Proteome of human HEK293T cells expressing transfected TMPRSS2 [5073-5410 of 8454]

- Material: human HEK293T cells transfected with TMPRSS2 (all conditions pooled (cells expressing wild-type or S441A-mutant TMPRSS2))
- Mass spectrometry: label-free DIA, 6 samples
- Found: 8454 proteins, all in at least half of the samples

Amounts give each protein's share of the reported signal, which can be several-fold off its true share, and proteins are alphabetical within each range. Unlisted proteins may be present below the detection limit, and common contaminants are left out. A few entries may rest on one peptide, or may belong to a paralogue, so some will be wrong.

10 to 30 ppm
- ABL1, Tyrosine-protein kinase ABL1 [P00519]
- ABL2, Tyrosine-protein kinase ABL2 [P42684]
- ABTB3, Ankyrin repeat- and BTB/POZ domain-containing protein 3 [A6QL63]
- ADGRE5, Adhesion G protein-coupled receptor E5 [P48960]
- ADGRL2, Adhesion G protein-coupled receptor L2 [O95490]
- AFF1, AF4/FMR2 family member 1 [P51825]
- AFTPH, Aftiphilin [Q6ULP2]
- AGPAT1, 1-acyl-sn-glycerol-3-phosphate acyltransferase alpha [Q99943]
- AHCYL1, S-adenosylhomocysteine hydrolase-like protein 1 [O43865]
- AKT3, RAC-gamma serine/threonine-protein kinase [Q9Y243]
- ALG12, Dol-P-Man:Man(7)GlcNAc(2)-PP-Dol alpha-1,6-mannosyltransferase [Q9BV10]
- ANAPC10, Anaphase-promoting complex subunit 10 [Q9UM13]
- ANGEL2, Protein angel homolog 2 [Q5VTE6]
- ANKRD49, Ankyrin repeat domain-containing protein 49 [Q8WVL7]
- ANTXR2, Anthrax toxin receptor 2 [P58335]
- AP3S2, AP-3 complex subunit sigma-2 [P59780]
- AP4M1, AP-4 complex subunit mu-1 [O00189]
- AP4S1, AP-4 complex subunit sigma-1 [Q9Y587]
- APBB1, Amyloid beta precursor protein binding family B member 1 [O00213]
- APIP, Methylthioribulose-1-phosphate dehydratase [Q96GX9]
- APOBEC3C, DNA dC->dU-editing enzyme APOBEC-3C [Q9NRW3]
- APP, Amyloid-beta precursor protein [P05067]
- ARG2, Arginase-2, mitochondrial [P78540]
- ARL6IP1, ADP-ribosylation factor-like protein 6-interacting protein 1 [Q15041]
- ARMC10, Armadillo repeat-containing protein 10 [Q8N2F6]
- ARMCX5, Armadillo repeat-containing X-linked protein 5 [Q6P1M9]
- ARVCF, Splicing regulator ARVCF [O00192]
- ASAP1, Arf-GAP with SH3 domain, ANK repeat and PH domain-containing protein 1 [Q9ULH1]
- ASF1A, Histone chaperone ASF1A [Q9Y294]
- ASL, Argininosuccinate lyase [P04424]
- ATG13, Autophagy-related protein 13 [O75143]
- ATG16L1, Autophagy-related protein 16-1 [Q676U5]
- AURKA, Aurora kinase A [O14965]
- AUTS2, Autism susceptibility gene 2 protein [Q8WXX7]
- BBS1, BBSome complex member BBS1 [Q8NFJ9]
- BLTP3A, Bridge-like lipid transfer protein family member 3A [Q6BDS2]
- BRAF, Serine/threonine-protein kinase B-raf [P15056]
- BRK1, Protein BRICK1 [Q8WUW1]
- CAAP1, Caspase activity and apoptosis inhibitor 1 [Q9H8G2]
- CACHD1, VWFA and cache domain-containing protein 1 [Q5VU97]
- CALCOCO1, Calcium-binding and coiled-coil domain-containing protein 1 [Q9P1Z2]
- CAMK1, Calcium/calmodulin-dependent protein kinase type 1 [Q14012]
- CAMSAP2, Calmodulin-regulated spectrin-associated protein 2 [Q08AD1]
- CANT1, Soluble calcium-activated nucleotidase 1 [Q8WVQ1]
- CASP10, Caspase-10 [Q92851]
- CASP2, Caspase-2 [P42575]
- CASP8, Caspase-8 [Q14790]
- CCDC102A, Coiled-coil domain-containing protein 102A [Q96A19]
- CDK2AP1, Cyclin-dependent kinase 2-associated protein 1 [O14519]
- CDK7, Cyclin-dependent kinase 7 [P50613]
- CENPE, Centromere-associated protein E [Q02224]
- CEP192, Centrosomal protein of 192 kDa [Q8TEP8]
- CHCHD6, MICOS complex subunit MIC25 [Q9BRQ6]
- CHML, Rab proteins geranylgeranyltransferase component A 2 [P26374]
- CHN1, N-chimaerin [P15882]
- CLMN, Calmin [Q96JQ2]
- CLN6, Ceroid-lipofuscinosis neuronal protein 6 [Q9NWW5]
- CLSPN, Claspin [Q9HAW4]
- CORO1A, Coronin-1A [P31146]
- COX19, Cytochrome c oxidase assembly protein COX19 [Q49B96]
- CPEB4, Cytoplasmic polyadenylation element-binding protein 4 [Q17RY0]
- CPNE2, Copine-2 [Q96FN4]
- CRAT, Carnitine O-acetyltransferase [P43155]
- CRCP, DNA-directed RNA polymerase III subunit RPC9 [O75575]
- CRLF3, Cytokine receptor-like factor 3 [Q8IUI8]
- CROCC, Rootletin [Q5TZA2]
- CRTAP, Cartilage-associated protein [O75718]
- CRYL1, Lambda-crystallin homolog [Q9Y2S2]
- CWC25, Pre-mRNA-splicing factor CWC25 homolog [Q9NXE8]
- CWF19L2, CWF19-like protein 2 [Q2TBE0]
- DCAF15, DDB1- and CUL4-associated factor 15 [Q66K64]
- DCP1B, mRNA-decapping enzyme 1B [Q8IZD4]
- DEPDC5, GATOR1 complex protein DEPDC5 [O75140]
- DHCR24, Delta(24)-sterol reductase [Q15392]
- DHX33, ATP-dependent RNA helicase DHX33 [Q9H6R0]
- DNAJB5, DnaJ homolog subfamily B member 5 [O75953]
- DNMT3A, DNA (cytosine-5)-methyltransferase 3A [Q9Y6K1]
- DPYSL3, Dihydropyrimidinase-related protein 3 [Q14195]
- DUSP23, Dual specificity protein phosphatase 23 [Q9BVJ7]
- DUSP9, Dual specificity protein phosphatase 9 [Q99956]
- EBF3, Transcription factor COE3 [Q9H4W6]
- EEF1AKMT1, EEF1A lysine methyltransferase 1 [Q8WVE0]
- EEF2KMT, Protein-lysine N-methyltransferase EEF2KMT [Q96G04]
- EHHADH, Peroxisomal bifunctional enzyme [Q08426]
- EHMT1, Histone-lysine N-methyltransferase EHMT1 [Q9H9B1]
- ENPP4, Bis(5'-adenosyl)-triphosphatase ENPP4 [Q9Y6X5]
- ERI1, 3'-5' exoribonuclease 1 [Q8IV48]
- EVI5, Ecotropic viral integration site 5 protein homolog [O60447]
- FAAP100, Fanconi anemia core complex-associated protein 100 [Q0VG06]
- FAM117B, Protein FAM117B [Q6P1L5]
- FAM162A, Protein FAM162A [Q96A26]
- FAM20B, Glycosaminoglycan xylosylkinase [O75063]
- FAM83H, Protein FAM83H [Q6ZRV2]
- FAM98C, Protein FAM98C [Q17RN3]
- FANCL, E3 ubiquitin-protein ligase FANCL [Q9NW38]
- FBLL1, RNA 2'-O-methyltransferase FBLL1 [A6NHQ2]
- FBXO42, F-box only protein 42 [Q6P3S6]
- FBXO45, F-box/SPRY domain-containing protein 1 [P0C2W1]
- FLVCR1, Choline/ethanolamine transporter FLVCR1 [Q9Y5Y0]
- FLYWCH1, FLYWCH-type zinc finger-containing protein 1 [Q4VC44]
- FOXJ3, Forkhead box protein J3 [Q9UPW0]
- GAB1, GRB2-associated-binding protein 1 [Q13480]
- GATB, Glutamyl-tRNA(Gln) amidotransferase subunit B, mitochondrial [O75879]
- GATC, Glutamyl-tRNA(Gln) amidotransferase subunit C, mitochondrial [O43716]
- GCDH, Glutaryl-CoA dehydrogenase, mitochondrial [Q92947]
- GFER, FAD-linked sulfhydryl oxidase ALR [P55789]
- GGA3, ADP-ribosylation factor-binding protein GGA3 [Q9NZ52]
- GIT2, ARF GTPase-activating protein GIT2 [Q14161]
- GLCCI1, Glucocorticoid-induced transcript 1 protein [Q86VQ1]
- GNAO1, Guanine nucleotide-binding protein G(o) subunit alpha [P09471]
- GNPAT, Dihydroxyacetone phosphate acyltransferase [O15228]
- GOLM1, Golgi membrane protein 1 [Q8NBJ4]
- GPAT4, Glycerol-3-phosphate acyltransferase 4 [Q86UL3]
- GPC4, Glypican-4 [O75487]
- GPSM1, G-protein-signaling modulator 1 [Q86YR5]
- GRK7, Rhodopsin kinase GRK7 [Q8WTQ7]
- GZF1, GDNF-inducible zinc finger protein 1 [Q9H116]
- HASPIN, Serine/threonine-protein kinase haspin [Q8TF76]
- HDAC5, Histone deacetylase 5 [Q9UQL6]
- HINT2, Adenosine 5'-monophosphoramidase HINT2 [Q9BX68]
- HMCES, Abasic site processing protein HMCES [Q96FZ2]
- HMGN3, High mobility group nucleosome-binding domain-containing protein 3 [Q15651]
- HOMER1, Homer protein homolog 1 [Q86YM7]
- HOOK2, Protein Hook homolog 2 [Q96ED9]
- HS2ST1, Heparan sulfate 2-O-sulfotransferase 1 [Q7LGA3]
- HVCN1, Voltage-gated hydrogen channel 1 [Q96D96]
- HYCC1, Hyccin [Q9BYI3]
- ICE2, Little elongation complex subunit 2 [Q659A1]
- IFT172, Intraflagellar transport protein 172 homolog [Q9UG01]
- IFT74, Intraflagellar transport protein 74 homolog [Q96LB3]
- IGF1R, Insulin-like growth factor 1 receptor [P08069]
- IKBKB, Inhibitor of nuclear factor kappa-B kinase subunit beta [O14920]
- INO80, Chromatin-remodeling ATPase INO80 [Q9ULG1]
- INPP5A, Inositol polyphosphate-5-phosphatase A [Q14642]
- INPP5F, Phosphatidylinositide phosphatase SAC2 [Q9Y2H2]
- INSR, Insulin receptor [P06213]
- INTS6, Integrator complex subunit 6 [Q9UL03]
- ITGAV, Integrin alpha-V [P06756]
- ITSN2, Intersectin-2 [Q9NZM3]
- JMJD4, 2-oxoglutarate and iron-dependent oxygenase JMJD4 [Q9H9V9]
- KAT5, Histone acetyltransferase KAT5 [Q92993]
- KHNYN, Protein KHNYN [O15037]
- KIAA0513, Uncharacterized protein KIAA0513 [O60268]
- KIF1C, Kinesin-like protein KIF1C [O43896]
- KIF5A, Kinesin heavy chain isoform 5A [Q12840]
- KLHL18, Kelch-like protein 18 [O94889]
- KMT2B, Histone-lysine N-methyltransferase 2B [Q9UMN6]
- KMT2D, Histone-lysine N-methyltransferase 2D [O14686]
- KMT5C, Histone-lysine N-methyltransferase KMT5C [Q86Y97]
- KNL1, Outer kinetochore KNL1 complex subunit KNL1 [Q8NG31]
- KRBA1, Protein KRBA1 [A5PL33]
- KYAT1, Kynurenine--oxoglutarate transaminase 1 [Q16773]
- LAMP1, Lysosome-associated membrane glycoprotein 1 [P11279]
- LATS1, Serine/threonine-protein kinase LATS1 [O95835]
- LENG8, Leukocyte receptor cluster member 8 [Q96PV6]
- LHPP, Phospholysine phosphohistidine inorganic pyrophosphate phosphatase [Q9H008]
- LLGL2, LLGL scribble cell polarity complex component 2 [Q6P1M3]
- LMO4, LIM domain transcription factor LMO4 [P61968]
- LRRC41, Leucine-rich repeat-containing protein 41 [Q15345]
- LRRC8C, Volume-regulated anion channel subunit LRRC8C [Q8TDW0]
- MACO1, Macoilin [Q8N5G2]
- MAF1, Repressor of RNA polymerase III transcription MAF1 homolog [Q9H063]
- MAGED1, Melanoma-associated antigen D1 [Q9Y5V3]
- MAP4K5, Mitogen-activated protein kinase kinase kinase kinase 5 [Q9Y4K4]
- MBIP, MAP3K12-binding inhibitory protein 1 [Q9NS73]
- MCU, Calcium uniporter protein, mitochondrial [Q8NE86]
- MCUR1, Mitochondrial calcium uniporter regulator 1 [Q96AQ8]
- METTL9, Protein-L-histidine N-pros-methyltransferase [Q9H1A3]
- MFN2, Mitofusin-2 [O95140]
- MINK1, Misshapen-like kinase 1 [Q8N4C8]
- MLF2, Myeloid leukemia factor 2 [Q15773]
- MLST8, Target of rapamycin complex subunit LST8 [Q9BVC4]
- MLXIP, MLX-interacting protein [Q9HAP2]
- MON1A, Vacuolar fusion protein MON1 homolog A [Q86VX9]
- MORC4, MORC family CW-type zinc finger protein 4 [Q8TE76]
- MPZL1, Myelin protein zero-like protein 1 [O95297]
- MRPL32, Large ribosomal subunit protein bL32m [Q9BYC8]
- MRPL51, Large ribosomal subunit protein mL51 [Q4U2R6]
- MRTFB, Myocardin-related transcription factor B [Q9ULH7]
- MTFMT, Methionyl-tRNA formyltransferase, mitochondrial [Q96DP5]
- MTFP1, Mitochondrial fission process protein 1 [Q9UDX5]
- MTMR2, Phosphatidylinositol-3,5-bisphosphate 3-phosphatase MTMR2 [Q13614]
- MYO3B, Myosin-IIIb [Q8WXR4]
- NABP1/NABP2, SOSS complex subunit B2 [Q96AH0]
- NAPB, Beta-soluble NSF attachment protein [Q9H115]
- NAV1, Neuron navigator 1 [Q8NEY1]
- NDOR1, NADPH-dependent diflavin oxidoreductase 1 [Q9UHB4]
- NECTIN3, Nectin-3 [Q9NQS3]
- NEDD1, Protein NEDD1 [Q8NHV4]
- NFX1, Transcriptional repressor NF-X1 [Q12986]
- NHP2, H/ACA ribonucleoprotein complex subunit 2 [Q9NX24]
- NKIRAS2, NF-kappa-B inhibitor-interacting Ras-like protein 2 [Q9NYR9]
- NME7, Nucleoside diphosphate kinase homolog 7 [Q9Y5B8]
- NOL3, Nucleolar protein 3 [O60936]
- NR2F1, COUP transcription factor 1 [P10589]
- NR3C1, Glucocorticoid receptor [P04150]
- NRBP2, Nuclear receptor-binding protein 2 [Q9NSY0]
- NRM, Nurim [Q8IXM6]
- NTAN1, Protein N-terminal asparagine amidohydrolase [Q96AB6]
- NUCB2, Nucleobindin-2 [P80303]
- NUDT12, NAD-capped RNA hydrolase NUDT12 [Q9BQG2]
- NUDT15, Nucleotide triphosphate diphosphatase NUDT15 [Q9NV35]
- NUDT4, Diphosphoinositol polyphosphate phosphohydrolase 2 [Q9NZJ9]
- NUDT6, Nucleoside diphosphate-linked moiety X motif 6 [P53370]
- NUP58, Nucleoporin p58/p45 [Q9BVL2]
- OBI1, ORC ubiquitin ligase 1 [Q5W0B1]
- OTUD4, OTU domain-containing protein 4 [Q01804]
- OTUD5, OTU domain-containing protein 5 [Q96G74]
- OXLD1, Oxidoreductase-like domain-containing protein 1 [Q5BKU9]
- PAAT, ATPase PAAT [Q9H8K7]
- PACSIN3, Protein kinase C and casein kinase substrate in neurons protein 3 [Q9UKS6]
- PAG1, Phosphoprotein associated with glycosphingolipid-enriched microdomains 1 [Q9NWQ8]
- PALM3, Paralemmin-3 [A6NDB9]
- PAM16, Mitochondrial import inner membrane translocase subunit TIM16 [Q9Y3D7]
- PASK, PAS domain-containing serine/threonine-protein kinase [Q96RG2]
- PATJ, InaD-like protein [Q8NI35]
- PATZ1, POZ-, AT hook-, and zinc finger-containing protein 1 [Q9HBE1]
- PCGF1, Polycomb group RING finger protein 1 [Q9BSM1]
- PCGF3, Polycomb group RING finger protein 3 [Q3KNV8]
- PDSS1, All trans-polyprenyl-diphosphate synthase PDSS1 [Q5T2R2]
- PGS1, CDP-diacylglycerol--glycerol-3-phosphate 3-phosphatidyltransferase, mitochondrial [Q32NB8]
- PHC3, Polyhomeotic-like protein 3 [Q8NDX5]
- PHF20L1, PHD finger protein 20-like protein 1 [A8MW92]
- PIKFYVE, 1-phosphatidylinositol 3-phosphate 5-kinase [Q9Y2I7]
- PKNOX1, Homeobox protein PKNOX1 [P55347]
- PLEKHF1, Pleckstrin homology domain-containing family F member 1 [Q96S99]
- POLR2I, DNA-directed RNA polymerase II subunit RPB9 [P36954]
- PPP1R35, Protein phosphatase 1 regulatory subunit 35 [Q8TAP8]
- PPP2R5A, Serine/threonine-protein phosphatase 2A 56 kDa regulatory subunit alpha isoform [Q15172]
- PRKCA, Protein kinase C alpha type [P17252]
- PRORP, Mitochondrial ribonuclease P catalytic subunit [O15091]
- PROSER2, Proline and serine-rich protein 2 [Q86WR7]
- PRPF18, Pre-mRNA-splicing factor 18 [Q99633]
- PRR11, Proline-rich protein 11 [Q96HE9]
- PRR12, Proline-rich protein 12 [Q9ULL5]
- PTCD2, Pentatricopeptide repeat-containing protein 2, mitochondrial [Q8WV60]
- PTPRK, Receptor-type tyrosine-protein phosphatase kappa [Q15262]
- RAB11FIP5, Rab11 family-interacting protein 5 [Q9BXF6]
- RAB3A, Ras-related protein Rab-3A [P20336]
- RAD54L, DNA repair and recombination protein RAD54-like [Q92698]
- RANBP17, Ran-binding protein 17 [Q9H2T7]
- RAPGEF6, Rap guanine nucleotide exchange factor 6 [Q8TEU7]
- RASA1, Ras GTPase-activating protein 1 [P20936]
- RBP1, Retinol-binding protein 1 [P09455]
- RCC1L, RCC1-like G exchanging factor-like protein [Q96I51]
- RHBDD1, Rhomboid-related protein 4 [Q8TEB9]
- RILPL1, RILP-like protein 1 [Q5EBL4]
- RPAP2, Putative RNA polymerase II subunit B1 CTD phosphatase RPAP2 [Q8IXW5]
- RPS6KC1, Ribosomal protein S6 kinase delta-1 [Q96S38]
- RRAS, Ras-related protein R-Ras [P10301]
- RRN3, RNA polymerase I-specific transcription initiation factor RRN3 [Q9NYV6]
- RSBN1, Lysine-specific demethylase 9 [Q5VWQ0]
- RSRC1, Serine/Arginine-related protein 53 [Q96IZ7]
- RUFY2, RUN and FYVE domain-containing protein 2 [Q8WXA3]
- SALL2, Sal-like protein 2 [Q9Y467]
- SCAPER, S phase cyclin A-associated protein in the endoplasmic reticulum [Q9BY12]
- SCARF2, Scavenger receptor class F member 2 [Q96GP6]
- SCFD2, Sec1 family domain-containing protein 2 [Q8WU76]
- SELENON, Selenoprotein N [Q9NZV5]
- SGK3, Serine/threonine-protein kinase Sgk3 [Q96BR1]
- SH3PXD2A, SH3 and PX domain-containing protein 2A [Q5TCZ1]
- SHOC2, Leucine-rich repeat protein SHOC-2 [Q9UQ13]
- SIX1, Homeobox protein SIX1 [Q15475]
- SKA2, Spindle and kinetochore-associated protein 2 [Q8WVK7]
- SKP2, S-phase kinase-associated protein 2 [Q13309]
- SLC19A2, Thiamine transporter 1 [O60779]
- SLC25A19, Mitochondrial thiamine pyrophosphate carrier [Q9HC21]
- SLC25A26, Mitochondrial S-adenosylmethionine carrier protein [Q70HW3]
- SLC25A40, Mitochondrial glutathione transporter SLC25A40 [Q8TBP6]
- SLC25A46, Mitochondrial outer membrane protein SLC25A46 [Q96AG3]
- SLC30A6, Zinc transporter 6 [Q6NXT4]
- SLC37A4, Glucose-6-phosphate exchanger SLC37A4 [O43826]
- SLC39A7, Zinc transporter SLC39A7 [Q92504]
- SPAG5, Sperm-associated antigen 5 [Q96R06]
- SPATA20, Spermatogenesis-associated protein 20 [Q8TB22]
- SPATS2L, SPATS2-like protein [Q9NUQ6]
- SPIN1, Spindlin-1 [Q9Y657]
- SQLE, Squalene monooxygenase [Q14534]
- SSH3, Protein phosphatase Slingshot homolog 3 [Q8TE77]
- STIM2, Stromal interaction molecule 2 [Q9P246]
- STX16, Syntaxin-16 [O14662]
- SYNE3, Nesprin-3 [Q6ZMZ3]
- TAF10, Transcription initiation factor TFIID subunit 10 [Q12962]
- TAF12, Transcription initiation factor TFIID subunit 12 [Q16514]
- TANGO2, Transport and Golgi organization protein 2 homolog [Q6ICL3]
- TAOK3, Serine/threonine-protein kinase TAO3 [Q9H2K8]
- TAX1BP3, Tax1-binding protein 3 [O14907]
- TBC1D17, TBC1 domain family member 17 [Q9HA65]
- TBL1X, F-box-like/WD repeat-containing protein TBL1X [O60907]
- TFAP2A, Transcription factor AP-2-alpha [P05549]
- TGIF2, Homeobox protein TGIF2 [Q9GZN2]
- THAP7, THAP domain-containing protein 7 [Q9BT49]
- TIMM10B, Mitochondrial import inner membrane translocase subunit Tim10 B [Q9Y5J6]
- TJAP1, Tight junction-associated protein 1 [Q5JTD0]
- TLE4, Transducin-like enhancer protein 4 [Q04727]
- TMEM97, Sigma intracellular receptor 2 [Q5BJF2]
- TOR3A, Torsin-3A [Q9H497]
- TP53BP2, Apoptosis-stimulating of p53 protein 2 [Q13625]
- TRAPPC1, Trafficking protein particle complex subunit 1 [Q9Y5R8]
- TRIM21, E3 ubiquitin-protein ligase TRIM21 [P19474]
- TRNT1, CCA tRNA nucleotidyltransferase 1, mitochondrial [Q96Q11]
- TRPC4AP, Short transient receptor potential channel 4-associated protein [Q8TEL6]
- TRPM4, Transient receptor potential cation channel subfamily M member 4 [Q8TD43]
- TSC22D2, TSC22 domain family protein 2 [O75157]
- TSR3, 18S rRNA aminocarboxypropyltransferase [Q9UJK0]
- TTC21B, Tetratricopeptide repeat protein 21B [Q7Z4L5]
- TTC27, Tetratricopeptide repeat protein 27 [Q6P3X3]
- TTLL11, Tubulin polyglutamylase TTLL11 [Q8NHH1]
- TVP23B, Golgi apparatus membrane protein TVP23 homolog B [Q9NYZ1]
- TXNRD2, Thioredoxin reductase 2, mitochondrial [Q9NNW7]
- UCK1, Uridine-cytidine kinase 1 [Q9HA47]
- UGGT2, UDP-glucose:glycoprotein glucosyltransferase 2 [Q9NYU1]
- ULBP1, UL16-binding protein 1 [Q9BZM6]
- UNC119, Protein unc-119 homolog A [Q13432]
- USP13, Ubiquitin carboxyl-terminal hydrolase 13 [Q92995]
- USP16, Ubiquitin carboxyl-terminal hydrolase 16 [Q9Y5T5]
- VIPAS39, Spermatogenesis-defective protein 39 homolog [Q9H9C1]
- VPS13A, Intermembrane lipid transfer protein VPS13A [Q96RL7]
- VPS13D, Intermembrane lipid transfer protein VPS13D [Q5THJ4]
- VPS54, Vacuolar protein sorting-associated protein 54 [Q9P1Q0]
- WDR13, WD repeat-containing protein 13 [Q9H1Z4]
- WDR19, WD repeat-containing protein 19 [Q8NEZ3]
- WIPI2, WD repeat domain phosphoinositide-interacting protein 2 [Q9Y4P8]
- XIAP, E3 ubiquitin-protein ligase XIAP [P98170]
- YEATS4, YEATS domain-containing protein 4 [O95619]
- ZBTB2, Zinc finger and BTB domain-containing protein 2 [Q8N680]
- ZBTB24, Zinc finger and BTB domain-containing protein 24 [O43167]
- ZBTB39, Zinc finger and BTB domain-containing protein 39 [O15060]
- ZER1, Protein zer-1 homolog [Q7Z7L7]
- ZGPAT, Zinc finger CCCH-type with G patch domain-containing protein [Q8N5A5]
- ZMAT5, Zinc finger matrin-type protein 5 [Q9UDW3]
- ZNF143, Zinc finger protein 143 [P52747]
- ZNF445, Zinc finger protein 445 [P59923]
- ZNF574, Zinc finger protein 574 [Q6ZN55]
- ZNF672, Zinc finger protein 672 [Q499Z4]
- ZNF8, Zinc finger protein 8 [P17098]
- ZSCAN25, Zinc finger and SCAN domain-containing protein 25 [Q6NSZ9]
- ZYG11B, Protein zyg-11 homolog B [Q9C0D3]